BORCS5, BLOC-1-related complex subunit 5 in Gallus gallus

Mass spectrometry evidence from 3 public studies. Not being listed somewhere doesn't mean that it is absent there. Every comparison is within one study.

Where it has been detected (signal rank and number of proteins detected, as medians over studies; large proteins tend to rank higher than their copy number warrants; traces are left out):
  midbrain: rank 2200 of 5800 (1 study)
  DT40 cells: rank 2900 of 6100 (1 study)
  brain: rank 3000 of 6300 (1 study)